Cox6b2 Cytochrome c oxidase subunit 6B2, Rattus norvegicus

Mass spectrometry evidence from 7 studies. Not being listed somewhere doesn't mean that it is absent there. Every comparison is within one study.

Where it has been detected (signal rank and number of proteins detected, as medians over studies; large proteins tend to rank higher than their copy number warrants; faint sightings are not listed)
- spermatids — no. 620 of 4200 (1 study)
- spermatocytes — no. 660 of 4300 (1 study)
- testis — no. 820 of 3000 (4 studies, 350 to 2100)
- urine — no. 1300 of 1900 (1 study)

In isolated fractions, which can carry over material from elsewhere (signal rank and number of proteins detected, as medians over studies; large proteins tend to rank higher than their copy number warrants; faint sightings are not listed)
- spermatids, manchette — no. 160 of 1700 (1 study)

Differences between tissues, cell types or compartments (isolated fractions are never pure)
- Rattus norvegicus; testis vs kidney: quantified only in testis (n=4)